Zc3h14 Zinc finger CCCH domain-containing protein 14, Rattus norvegicus

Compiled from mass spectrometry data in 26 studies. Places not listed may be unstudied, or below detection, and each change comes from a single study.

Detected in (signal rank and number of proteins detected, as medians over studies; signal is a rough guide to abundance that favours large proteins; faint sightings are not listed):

R28 cells; rank 1000 of 4200 (1 study)
heart primordium; rank 1700 of 7200 (1 study)
primitive heart tube; rank 2100 of 7100 (1 study)
spermatids; rank 1900 of 4200 (1 study)
bone marrow mesenchymal stromal cells; rank 2500 of 7300 (1 study)
spermatocytes; rank 2100 of 4300 (1 study)
NR8383 cells; rank 2500 of 6000 (1 study)
INS-1 cells; rank 2400 of 5000 (1 study)
astrocytes; rank 2100 of 3700 (1 study)
lateral septum; rank 2200 of 3800 (1 study)
atrial cardiomyocytes; rank 2400 of 4400 (1 study)
PC12 cells; rank 2200 of 3600 (1 study)
INS-1 832/13 cells; rank 2100 of 3200 (1 study)
Sertoli cells; rank 2600 of 4400 (1 study)
thymus; rank 2500 of 3800 (1 study)
heart; rank 2900 of 5300 (4 studies, 1300 to 4300)
cardiomyocytes; rank 3000 of 5500 (1 study)
cortical neurons; rank 2800 of 4700 (1 study)
testis; rank 2700 of 4200 (2 studies, 1900 to 3500)
cerebellum molecular layer; rank 3400 of 5100 (1 study)
neurointermediate lobe of pituitary; rank 4200 of 7400 (2 studies, 3800 to 4600)
INS-1E cells; rank 5000 of 10000 (1 study)
glomerulus; rank 4200 of 6200 (1 study)
cultured neuronal cells; rank 4200 of 6300 (1 study)
kidney tubules; rank 4100 of 5900 (1 study)

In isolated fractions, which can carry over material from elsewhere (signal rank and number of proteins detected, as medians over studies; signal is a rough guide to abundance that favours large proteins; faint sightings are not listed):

INS-1E cells, nucleus; rank 1900 of 9300 (1 study)

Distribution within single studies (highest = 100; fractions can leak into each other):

fractions of INS-1E cells: nucleus 100, whole 17, membranes 11, cytoplasm 4

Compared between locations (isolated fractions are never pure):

cytoplasm vs total lysate — Rattus norvegicus INS-1E cells — 5.6× lower (n=3)
membrane fraction vs total lysate — Rattus norvegicus INS-1E cells — 1.7× lower (n=3)
nucleus vs total lysate — Rattus norvegicus INS-1E cells — 5.3× higher (n=3)